## Dynein intermediate chain, putative (PF3D7_1037800), Plasmodium falciparum

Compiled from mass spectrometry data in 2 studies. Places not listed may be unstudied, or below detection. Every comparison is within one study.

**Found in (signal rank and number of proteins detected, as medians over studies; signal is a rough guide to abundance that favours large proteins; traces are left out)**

  stage V gametocytes  no. 1400 of 2300 (1 study)
  cultured cells  no. 2800 of 4200 (1 study)

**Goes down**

  GID2 knockout vs wild type, in Plasmodium falciparum parasites in cultured human red blood cells, whole cell lysate: 2-fold (n=5)
  GD1 knockout vs wild type, day 5, in Plasmodium falciparum gametocytes in cultured human red blood cells: 1.9-fold (n=5)
  DPL deletion vs wild type, day 6, in Plasmodium falciparum IGP2 gametocytes in cultured human red blood cells: 4.4-fold (n=4)
  DPL deletion vs wild type, day 9, in Plasmodium falciparum IGP2 gametocytes in cultured human red blood cells: 8.6-fold (n=4)
  DPL deletion vs wild type, day 12, in Plasmodium falciparum IGP2 gametocytes in cultured human red blood cells: 8.3-fold (n=4)